## Zea mays pco097024a, Cell division control protein 48 homolog D

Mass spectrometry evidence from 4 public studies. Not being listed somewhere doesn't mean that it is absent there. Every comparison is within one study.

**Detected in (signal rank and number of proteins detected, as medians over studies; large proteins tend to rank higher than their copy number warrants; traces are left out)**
- root — #140 of 3700 (2 studies, 66 to 210)
- embryo — #550 of 1700 (1 study)
- callus — #850 of 1400 (1 study)

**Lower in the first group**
- callus induced from immature embryo (one month) vs immature embryo, in callus induced in culture from immature zygotic embryos of maize Tuxpeño VS-535 vs immature zygotic embryos of maize Tuxpeño VS-535: 1.7× (n=3)

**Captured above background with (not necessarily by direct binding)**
- FEA3-TurboID pull-down vs non-transgenic pull-down, in streptavidin pull-downs from shoot apices of maize plants treated with biotin vs streptavidin pull-downs from shoot apices of maize non-transgenic plants treated with biotin: 2.1× (n=3)
- BAM1D-TurboID pull-down vs non-transgenic pull-down, in streptavidin pull-downs from shoot apices of maize plants treated with biotin vs streptavidin pull-downs from shoot apices of maize non-transgenic plants treated with biotin: 2.5× (n=3)